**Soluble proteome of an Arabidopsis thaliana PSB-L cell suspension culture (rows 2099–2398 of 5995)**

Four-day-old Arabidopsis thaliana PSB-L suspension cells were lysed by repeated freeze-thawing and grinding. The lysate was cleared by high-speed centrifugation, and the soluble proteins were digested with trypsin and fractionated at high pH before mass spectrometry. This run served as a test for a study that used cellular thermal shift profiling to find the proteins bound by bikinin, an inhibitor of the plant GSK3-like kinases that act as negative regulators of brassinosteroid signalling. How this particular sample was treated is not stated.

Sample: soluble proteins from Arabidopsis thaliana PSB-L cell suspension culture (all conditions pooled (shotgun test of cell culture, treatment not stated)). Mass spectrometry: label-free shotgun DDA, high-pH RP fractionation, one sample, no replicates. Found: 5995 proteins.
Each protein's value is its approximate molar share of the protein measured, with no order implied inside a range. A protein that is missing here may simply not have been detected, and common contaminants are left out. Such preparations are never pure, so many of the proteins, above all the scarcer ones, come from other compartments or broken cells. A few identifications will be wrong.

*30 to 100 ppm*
  2ODDC23.1 – Homoarginine-6-hydroxylase 2-ODD-C23.1  annotated in: cytoplasm and cytosol
  5FCL – 5-formyltetrahydrofolate cyclo-ligase, mitochondrial  annotated in: mitochondrion
  AAE17 – Probable acyl-activating enzyme 17, peroxisomal  annotated in: peroxisome
  AAK6 – Adenylate kinase isoenzyme 6 homolog  annotated in: cytoplasm and nucleus
  ABCI20 – ABC transporter I family member 20  annotated in: cytoplasm
  ABH1 – Nuclear cap-binding protein subunit 1  annotated in: nucleus and cytoplasm
  accD – Acetyl-coenzyme A carboxylase carboxyl transferase subunit beta, chloroplastic  annotated in: plastid and chloroplast
  ACX3 – Acyl-coenzyme A oxidase 3, peroxisomal  annotated in: peroxisome
  ADK – Adenylate kinase 1, chloroplastic  annotated in: plastid and chloroplast
  ADT1 – Arogenate dehydratase/prephenate dehydratase 1, chloroplastic  annotated in: plastid and chloroplast
  AGT3 – Alanine--glyoxylate aminotransferase 2 homolog 2, mitochondrial  annotated in: mitochondrion
  AL3 – PHD finger protein ALFIN-LIKE 3  annotated in: nucleus
  ALY3 – THO complex subunit 4C  annotated in: nucleus and nucleoplasm
  AP5M – AP-5 complex subunit mu  annotated in: cytoplasmic vesicle membrane
  APRF1 – Protein ANTHESIS POMOTING FACTOR 1  annotated in: nucleus
  ASF1B – Histone chaperone ASF1B  annotated in: nucleus
  At1g02870 – Nucleolar protein 16
  At1g05720 – Selenoprotein F
  At1g07040 – 2-oxoadipate dioxygenase/decarboxylase, chloroplastic  annotated in: plastid and chloroplast
  At1g07830 – Large ribosomal subunit protein uL29m
  At1g09490 – At1g09490/F14J9_15
  At1g15480 – Pentatricopeptide repeat-containing protein At1g15480, mitochondrial  annotated in: mitochondrion
  At1g15860 – Defective in cullin neddylation protein
  At1g15870 – At1g15870/F7H2_19
  At1g19880 – Regulator of chromosome condensation (RCC1) family protein
  At1g23100 – Protein groES
  At1g30680 – Twinkle homolog protein, chloroplastic/mitochondrial  annotated in: plastid and chloroplast
  At1g32060 – Phosphoribulokinase, chloroplastic  annotated in: plastid and chloroplast
  At1g32220 – Uncharacterized protein At1g32220, chloroplastic  annotated in: plastid and chloroplast
  At1g35190 – 2-oxoglutarate (2OG) and Fe(II)-dependent oxygenase superfamily protein
  At1g35420 – Carboxymethylenebutenolidase homolog
  At1g44835 – YbaK/aminoacyl-tRNA synthetase-associated domain-containing protein
  At1g54220 – Dihydrolipoyllysine-residue acetyltransferase component 3 of pyruvate dehydrogenase complex, mitochondrial  annotated in: mitochondrion
  At1g55090 – Glutamine-dependent NAD(+) synthetase
  At1g56050 – Obg-like ATPase 1
  At1g60730 – Probable aldo-keto reductase 5
  At1g63810 – Nucleolar protein
  At1g64840 – F-box/kelch-repeat protein At1g64840
  At1g64880 – At1g64880
  At1g69030 – BSD domain-containing protein
  At1g69070 – Nucleolar-like protein
  At1g69680 – At1g69680/T6C23_12
  At1g79260 – Peroxynitrite isomerase Rv2717c  annotated in: cytoplasm
  At1g80930 – At1g80930/F23A5_23
  At2g02050 – NADH dehydrogenase [ubiquinone] 1 beta subcomplex subunit 7  annotated in: mitochondrion
  At2g16790 – Gluconokinase
  At2g18520 – Pentatricopeptide repeat-containing protein At2g18520, mitochondrial  annotated in: mitochondrion
  At2g19490 – DNA repair protein recA homolog 3, mitochondrial  annotated in: mitochondrion
  At2g19790 – AP-4 complex subunit sigma  annotated in: Golgi and membrane
  At2g20330 – At2g20330/F11A3.12
  At2g20830 – glutamate formimidoyltransferase
  At2g21260 – At2g21260
  At2g25830 – Probable transcriptional regulatory protein At2g25830
  At2g25950 – At2g25950
  At2g26230 – Uricase  annotated in: peroxisome
  At2g27730 – Uncharacterized protein At2g27730, mitochondrial  annotated in: mitochondrion
  At2g29430 – Coiled-coil protein (DUF572)
  At2g35810 – Ureidoglycolate hydrolase
  At2g37990 – Ribosome biogenesis regulatory protein homolog  annotated in: nucleus
  At2g41780 – At2g41780
  At2g42230 – TBCC domain-containing protein 1
  At2g44310 – Calcium-binding EF-hand family protein
  At2g47680 – DExH-box ATP-dependent RNA helicase DExH8
  At3g03320 – At3g03320
  At3g04480 – Diphthine--ammonia ligase
  At3g08620 – KH domain-containing protein At3g08620  annotated in: nucleus
  At3g08780 – AT3G08780 protein
  At3g15290 – 3-hydroxyacyl-CoA dehydrogenase family protein
  At3g15590 – Pentatricopeptide repeat-containing protein At3g15590, mitochondrial  annotated in: mitochondrion
  At3g16230 – Eukaryotic LigT
  At3g22980 – Elongation factor-like 1
  At3g26560 – Probable pre-mRNA-splicing factor ATP-dependent RNA helicase DEAH5  annotated in: nucleus
  At3g27400 – Putative pectate lyase 11
  At3g29280 – Uncharacterized protein
  At3g52610 – GATA zinc finger protein
  At3g55020 – Ypt/Rab-GAP domain of gyp1p superfamily protein
  At3g63550 – Putative RING-type E3 ubiquitin transferase C3H69  annotated in: nucleus
  At4g02370 – AT4g02370 protein
  At4g04320 – Malonyl-CoA decarboxylase family protein
  At4g06599 – Ubiquitin-like domain-containing CTD phosphatase  annotated in: nucleus
  At4g08310 – DNA ligase
  At4g16800 – Probable enoyl-CoA hydratase 2, mitochondrial  annotated in: mitochondrion
  At4g18465 – Probable pre-mRNA-splicing factor ATP-dependent RNA helicase DEAH9
  At4g18900 – Transducin/WD40 repeat-like superfamily protein
  At4g27270 – Probable NAD(P)H dehydrogenase (quinone) FQR1-like 1  annotated in: cell membrane
  At4g29490 – Xaa-Pro dipeptidase
  At4g33540 – Metallo-beta-lactamase family protein
  At4g36195 – Prolyl carboxypeptidase like protein
  At4g39150 – AT4g39150/T22F8_50
  At5g03905 – Iron-sulfur assembly protein IscA-like 2, mitochondrial  annotated in: mitochondrion
  At5g06120 – ARM repeat superfamily protein
  At5g09300 – 2-oxoisovalerate dehydrogenase subunit alpha 2, mitochondrial  annotated in: mitochondrion
  At5g10070 – Probable ribosome biogenesis protein At5g10070
  At5g11500 – Coiled-coil protein
  At5g15025 – Paired amphipathic helix Sin3-like protein
  At5g15270 – RNA-binding KH domain-containing protein
  At5g15980 – Small ribosomal subunit protein mS81 (rPPR8)  annotated in: mitochondrion
  At5g16450 – Putative 4-hydroxy-4-methyl-2-oxoglutarate aldolase 2
  At5g21105 – L-ascorbate oxidase
  At5g24490 – 30S ribosomal protein
  At5g42060 – Mediator-associated protein 3  annotated in: nucleus
  At5g56900 – Zinc finger CCCH domain-containing protein 64
  At5g63670 – Transcription elongation factor SPT4 homolog 2  annotated in: nucleus
  At5g64430 – At5g64430
  AUG7 – AUGMIN subunit 7  annotated in: cytoplasm and cytoskeleton
  BGLU42 – Beta-glucosidase 42
  BHP – Serine/threonine-protein kinase 12  annotated in: cytoplasm and cytosol
  BOLA1 – Protein BOLA1, chloroplastic  annotated in: plastid and chloroplast
  BSL1 – Serine/threonine-protein phosphatase BSL1  annotated in: nucleus
  CBR1 – NADH--cytochrome b5 reductase 1  annotated in: mitochondrion
  CDC73 – Protein CDC73 homolog  annotated in: nucleus
  CDKF-1 – Cyclin-dependent kinase F-1
  CER16 – Protein ECERIFERUM 16  annotated in: cytoplasm and cytosol
  CHI-B – Basic endochitinase B  annotated in: vacuole
  CHLP – Geranylgeranyl diphosphate reductase, chloroplastic  annotated in: plastid and chloroplast
  CIPK26 – CBL-interacting serine/threonine-protein kinase 26  annotated in: cell membrane
  CLASP – CLIP-associated protein  annotated in: cytoplasm and cytoskeleton
  CLPR1 – ATP-dependent Clp protease proteolytic subunit-related protein 1, chloroplastic  annotated in: plastid and chloroplast
  CLPR3 – ATP-dependent Clp protease proteolytic subunit-related protein 3, chloroplastic  annotated in: plastid and chloroplast
  COAD – Phosphopantetheine adenylyltransferase  annotated in: cytoplasm
  COG5 – Conserved oligomeric Golgi complex subunit 5  annotated in: Golgi
  COG8 – Conserved oligomeric Golgi complex subunit 8  annotated in: Golgi
  COQ5 – 2-methoxy-6-polyprenyl-1,4-benzoquinol methylase, mitochondrial  annotated in: mitochondrion
  CP33 – RNA-binding protein CP33, chloroplastic  annotated in: plastid and chloroplast
  CPA – N-carbamoylputrescine amidase
  CPK1 – Calcium-dependent protein kinase 1  annotated in: peroxisome
  CPN60A2 – Chaperonin 60 subunit alpha 2, chloroplastic  annotated in: plastid and chloroplast
  CSY5 – Citrate synthase 5, mitochondrial  annotated in: mitochondrion
  CURT1A – Protein CURVATURE THYLAKOID 1A, chloroplastic  annotated in: plastid and chloroplast
  CUV – Pre-mRNA-splicing factor ATP-dependent RNA helicase DEAH7  annotated in: nucleus
  CYP18-1 – Peptidyl-prolyl cis-trans isomerase CYP18-1  annotated in: cytoplasm
  DAPB1 – 4-hydroxy-tetrahydrodipicolinate reductase 1, chloroplastic  annotated in: plastid and chloroplast
  DHS – Deoxyhypusine synthase
  DRG1 – Developmentally-regulated G-protein 1  annotated in: cytoplasmic vesicle and cytoplasm
  DRT101 – Phosphoacetylglucosamine mutase
  ECH2 – Enoyl-CoA hydratase 2, peroxisomal  annotated in: peroxisome
  EIF4E1 – Eukaryotic translation initiation factor 4E-1  annotated in: nucleus and cytoplasm
  ELF5A-1 – Eukaryotic translation initiation factor 5A-1
  ERD7 – Protein EARLY-RESPONSIVE TO DEHYDRATION 7, chloroplastic  annotated in: plastid and chloroplast
  ETG1 – Mini-chromosome maintenance complex-binding protein  annotated in: nucleus
  F4F15.90 – ARM repeat superfamily protein
  F7A19.14 – F7A19.14 protein
  FATA2 – Oleoyl-acyl carrier protein thioesterase 2, chloroplastic  annotated in: plastid and chloroplast
  FHIT – Bifunctional bis(5'-adenosyl)-triphosphatase/adenylylsulfatase FHIT
  FTRA2 – Ferredoxin-thioredoxin reductase subunit A2, chloroplastic  annotated in: plastid and chloroplast
  G6PD6 – Glucose-6-phosphate 1-dehydrogenase 6, cytoplasmic  annotated in: cytoplasm and cytosol
  GDPDL3 – Glycerophosphodiester phosphodiesterase GDPDL3  annotated in: cell membrane
  GGAT2 – Glutamate--glyoxylate aminotransferase 2  annotated in: peroxisome
  GGP3 – Gamma-glutamyl peptidase 3  annotated in: cytoplasm and cytosol
  GK3 – Guanylate kinase 3, chloroplastic  annotated in: plastid and chloroplast
  GLTP1 – Glycolipid transfer protein 1
  GPX1 – Phospholipid hydroperoxide glutathione peroxidase 1, chloroplastic  annotated in: plastid and chloroplast
  GRXC5 – Glutaredoxin-C5, chloroplastic  annotated in: plastid and chloroplast
  GSTU13 – Glutathione S-transferase U13  annotated in: cytoplasm and cytosol
  GSTU4 – Glutathione S-transferase U4  annotated in: cytoplasm and cytosol
  GTS1 – WD repeat-containing protein GTS1
  GWD1 – Alpha-glucan water dikinase 1, chloroplastic  annotated in: plastid and chloroplast
  HAL3A – Phosphopantothenoylcysteine decarboxylase
  HAT – Zinc finger BED domain-containing protein DAYSLEEPER  annotated in: nucleus
  HGPT – Hypoxanthine phosphoribosyltransferase
  HSCB – Iron-sulfur cluster co-chaperone protein HscB homolog  annotated in: mitochondrion and cytoplasm
  HSP90-3 – Heat shock protein 90-3  annotated in: cytoplasm
  HSP90-4 – Heat shock protein 90-4  annotated in: cytoplasm
  HST – Shikimate O-hydroxycinnamoyltransferase
  IBR5 – Protein-tyrosine-phosphatase IBR5  annotated in: nucleus
  ICP55 – Intermediate cleaving peptidase 55, mitochondrial  annotated in: mitochondrion and nucleus
  IMPA9 – Importin subunit alpha-9  annotated in: nucleus
  INVE – Alkaline/neutral invertase E, chloroplastic  annotated in: plastid and chloroplast
  IPMS1 – 2-isopropylmalate synthase 1, chloroplastic  annotated in: plastid and chloroplast
  KDSA2 – 2-dehydro-3-deoxyphosphooctonate aldolase 2  annotated in: cytoplasm
  KEG – E3 ubiquitin-protein ligase KEG  annotated in: Golgi and early endosome
  LETM1 – Mitochondrial proton/calcium exchanger protein
  LSG1-1 – GTPase LSG1-1  annotated in: cytoplasm
  LYM3 – LysM domain-containing GPI-anchored protein 3  annotated in: cell membrane
  MAGL15 – Alpha/beta-Hydrolases superfamily protein
  MED21 – Mediator of RNA polymerase II transcription subunit 21  annotated in: nucleus
  MES16 – pFDCC methylesterase MES16  annotated in: cytoplasm
  MET1 – Protein MET1, chloroplastic  annotated in: plastid and chloroplast
  MGH6.2 – Ribosomal protein S5/Elongation factor G/III/V family protein
  MJC20.26 – Prostaglandin E synthase 2
  MNC17.5 – Elongin-C
  MNF13.22 – AT5g40660/MNF13_180
  MOP9.8 – Dipeptidyl peptidase IV-like protein
  MOS14 – Transportin MOS14  annotated in: nucleus
  MRF1 – MA3 DOMAIN-CONTAINING TRANSLATION REGULATORY FACTOR 1  annotated in: nucleus and cytoplasm
  MSBP2 – Membrane steroid-binding protein 2  annotated in: cell membrane
  MTR4 – DExH-box ATP-dependent RNA helicase DExH9  annotated in: nucleus and nucleolus
  MXC9.8 – At5g12120
  MXI22.1 – AT5g50310/MXI22_1
  NDB4 – External alternative NAD(P)H-ubiquinone oxidoreductase B4, mitochondrial  annotated in: mitochondrion and peroxisome
  NFYC9/NFYC3 – Nuclear transcription factor Y subunit C-9  annotated in: nucleus
  NIFU1 – NifU-like protein 1, chloroplastic  annotated in: plastid and chloroplast
  NIH – DExH-box ATP-dependent RNA helicase DExH2  annotated in: nucleus
  NOT1 – Transcription regulator
  NOT10 – AT5g35440/MOK9_2
  NOT3 – Transcription regulator NOT2/NOT3/NOT5 family protein
  NRPB1 – DNA-directed RNA polymerase II subunit RPB1  annotated in: nucleus
  NUA – Nuclear-pore anchor  annotated in: nucleus and nuclear pore complex
  NUP50B – Nuclear pore complex protein NUP50B  annotated in: nucleus and nucleoplasm
  OVA2 – Isoleucine--tRNA ligase, chloroplastic/mitochondrial  annotated in: plastid and chloroplast
  P67 – Pentatricopeptide repeat-containing protein At4g16390, chloroplastic  annotated in: plastid and chloroplast
  PAI1/PAI3/PAI2 – N-(5'-phosphoribosyl)anthranilate isomerase 1, chloroplastic  annotated in: plastid and chloroplast
  PAP10 – Probable plastid-lipid-associated protein 10, chloroplastic  annotated in: plastid and chloroplast
  PDE338 – Protein PIGMENT DEFECTIVE 338, chloroplastic  annotated in: plastid and chloroplast
  PDIL1-6 – Protein disulfide isomerase-like 1-6  annotated in: endoplasmic reticulum
  PDK – [Pyruvate dehydrogenase (acetyl-transferring)] kinase, mitochondrial  annotated in: mitochondrion
  PEP – RNA-binding KH domain-containing protein PEPPER  annotated in: nucleus
  PMD2 – Peroxisomal and mitochondrial division factor 2  annotated in: mitochondrion
  PNM1 – Small ribosomal subunit protein mL104 (rPPR9)  annotated in: mitochondrion and nucleus
  PNP2 – Polyribonucleotide nucleotidyltransferase 2, mitochondrial  annotated in: mitochondrion
  PPAN – Peter Pan-like protein
  PPC3 – Phosphoenolpyruvate carboxylase 3  annotated in: cytoplasm
  psaC – Photosystem I iron-sulfur center  annotated in: plastid and chloroplast
  PSRP2 – Small ribosomal subunit protein cS22  annotated in: plastid and chloroplast
  PUB13 – U-box domain-containing protein 13  annotated in: nucleus and cytoplasm
  PUX13 – Plant UBX domain-containing protein 13
  PUX2 – Plant UBX domain-containing protein 2  annotated in: membrane
  PYR1 – Abscisic acid receptor PYR1  annotated in: cytoplasm and cytosol
  QCR9 – Cytochrome b-c1 complex subunit 9, mitochondrial  annotated in: mitochondrion
  QQT2 – GPN-loop GTPase QQT2  annotated in: cytoplasm and nucleus
  QUA3 – Probable pectin methyltransferase QUA3  annotated in: Golgi
  RABA2C – Ras-related protein RABA2c  annotated in: endosome membrane and Golgi
  RABB1B – Ras-related protein RABB1b  annotated in: cell membrane
  RABD1 – Ras-related protein RABD1  annotated in: Golgi
  RABF2B/RABF2A – Ras-related protein RABF2b  annotated in: early endosome membrane and endosome membrane
  RAD23C – Ubiquitin receptor RAD23c  annotated in: nucleus and cytoplasm
  RAE1 – Protein RAE1  annotated in: nucleus and nuclear pore complex
  RANBPM – Ran-binding protein M homolog  annotated in: cytoplasm and nucleus
  RBGD3 – RNA-binding (RRM/RBD/RNP motifs) family protein
  RBSK – Ribokinase  annotated in: plastid and chloroplast
  RCCR – Red chlorophyll catabolite reductase, chloroplastic  annotated in: plastid and chloroplast
  RCE1 – NEDD8-conjugating enzyme Ubc12
  RD19C – Probable cysteine protease RD19C  annotated in: lytic vacuole
  REIL2 – Cytoplasmic 60S subunit biogenesis factor REI1 homolog 2  annotated in: cytoplasm
  RFC5 – Replication factor C subunit 5  annotated in: nucleus
  RH24 – DEAD-box ATP-dependent RNA helicase 24
  RH26 – DEAD-box ATP-dependent RNA helicase 26
  RH29 – Putative DEAD-box ATP-dependent RNA helicase 29
  RH9 – DEAD-box ATP-dependent RNA helicase 9, mitochondrial  annotated in: mitochondrion
  RHM2 – Trifunctional UDP-glucose 4,6-dehydratase/UDP-4-keto-6-deoxy-D-glucose 3,5-epimerase/UDP-4-keto-L-rhamnose-reductase RHM2
  RLF – Cytochrome b5 domain-containing protein RLF  annotated in: cytoplasm and cytosol
  RPAC43 – DNA-directed RNA polymerases I and III subunit RPAC1
  RPI2 – Probable ribose-5-phosphate isomerase 2  annotated in: cytoplasm
  RPL10AA – Large ribosomal subunit protein uL1z
  RPL34B/RPL34A – Large ribosomal subunit protein eL34y
  RPOT2 – DNA-directed RNA polymerase 2, chloroplastic/mitochondrial  annotated in: plastid and chloroplast
  RPS17C – Small ribosomal subunit protein eS17x
  RPS3B – Small ribosomal subunit protein uS3y
  RPT4A – 26S proteasome regulatory subunit 10B homolog A  annotated in: cytoplasm and nucleus
  RPT6B – 26S proteasome regulatory subunit 8 homolog B  annotated in: cytoplasm and nucleus
  RRP42 – Ribosomal RNA-processing protein 42
  RRP6L2 – Protein RRP6-like 2  annotated in: nucleus and nucleolus
  RS31 – Serine/arginine-rich splicing factor RS31  annotated in: nucleus and nucleoplasm
  SCAMP4 – Secretory carrier-associated membrane protein 4  annotated in: cell membrane and cytoplasmic vesicle
  SCD2 – Coiled-coil domain-containing protein SCD2  annotated in: cell membrane and cytoplasmic vesicle
  SEC10b/SEC10a – Exocyst complex component SEC10b  annotated in: cytoplasm and cytosol
  SEC6 – Exocyst complex component SEC6  annotated in: cytoplasm and cytosol
  SG1 – protein SLOW GREEN 1, chloroplastic  annotated in: plastid and chloroplast
  SIRB – Sirohydrochlorin ferrochelatase, chloroplastic  annotated in: plastid and chloroplast
  SK1 – Shikimate kinase 1, chloroplastic  annotated in: plastid and chloroplast
  SKIP16 – F-box protein SKIP16
  SKU5 – Monocopper oxidase-like protein SKU5  annotated in: secreted and cell wall
  SNX1 – Sorting nexin 1  annotated in: cytoplasm and endosome membrane
  SNX2A – Sorting nexin 2A  annotated in: cytoplasm and endosome membrane
  SPP – Stromal processing peptidase, chloroplastic  annotated in: plastid and chloroplast
  SPP3B – Probable sucrose-phosphatase 3b
  SPT6 – Transcription elongation factor SPT6 homolog  annotated in: nucleus
  SRK2B – Serine/threonine-protein kinase SRK2B
  SUR1 – S-alkyl-thiohydroximate lyase SUR1
  SWA1 – Protein SLOW WALKER 1  annotated in: nucleus and nucleolus
  T12C14_160 – AT3g62460/T12C14_160
  T12C22.9 – Aminoacylase-1
  T16L24.180 – 2-(3-amino-3-carboxypropyl)histidine synthase subunit 2
  T18D12_110 – Initiation factor 4F subunit (DUF1350)
  T20H2.2 – Thioredoxin superfamily protein
  T32M21_20 – At5g04420
  T5P19_110 – GroES-like zinc-binding alcohol dehydrogenase family protein
  TENA_E – Bifunctional TENA-E protein
  TFCE – Tubulin-folding cofactor E  annotated in: cytoplasm
  THA8L – Protein THYLAKOID ASSEMBLY 8-like, chloroplastic  annotated in: plastid and chloroplast
  THIC – Phosphomethylpyrimidine synthase, chloroplastic  annotated in: plastid and chloroplast
  TOM6 – Mitochondrial import receptor subunit TOM6 homolog  annotated in: mitochondrion
  TON1A – Protein TONNEAU 1a  annotated in: cytoplasm and cytoskeleton
  TPL – Protein TOPLESS  annotated in: nucleus
  TRM61 – tRNA (adenine(58)-N(1))-methyltransferase
  TSO2 – Ribonucleoside-diphosphate reductase small chain C  annotated in: cytoplasm and nucleus
  TUBB9 – Tubulin beta-9 chain  annotated in: cytoplasm and cytoskeleton
  UBC7 – Ubiquitin-conjugating enzyme E2 7
  UFD1
  UGP1 – UTP--glucose-1-phosphate uridylyltransferase 1  annotated in: cytoplasm
  UGT88A1 – UDP-glycosyltransferase 88A1
  UPF2 – Regulator of nonsense transcripts UPF2  annotated in: nucleus and nucleolus
  URH1 – Uridine nucleosidase 1  annotated in: cytoplasm
  VHA-d2 – V-type proton ATPase subunit d2  annotated in: vacuole
  VIP2 – Protein PAF1 homolog  annotated in: nucleus
  VIPP1 – Membrane-associated protein VIPP1, chloroplastic  annotated in: plastid and chloroplast
  VLN3 – Villin-3  annotated in: cytoplasm and cytoskeleton
  YBEY – Endoribonuclease YBEY, chloroplastic  annotated in: plastid and chloroplast
  YKT61 – VAMP-like protein YKT61  annotated in: cell membrane
  YLS8 – Thioredoxin-like protein YLS8